## S100A14 – S100 calcium binding protein A14 in Canis lupus [E2RP88]

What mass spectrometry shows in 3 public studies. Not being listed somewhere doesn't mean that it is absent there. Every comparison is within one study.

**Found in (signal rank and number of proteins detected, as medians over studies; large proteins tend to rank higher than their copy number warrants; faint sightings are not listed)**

• mammary tumor [#780 of 2000 (1 study)]

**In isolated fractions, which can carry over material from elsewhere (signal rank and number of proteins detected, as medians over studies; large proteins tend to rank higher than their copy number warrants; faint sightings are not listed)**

• proximal colon, mucus [#850 of 3200 (1 study)]

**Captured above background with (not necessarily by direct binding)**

• streptavidin pull-downs of APEX2 proximity-labelled proteins from MDCK-II cells | Pals1-APEX2-EGFP (0 min) vs NES-APEX2 control | 4.1× (n=4)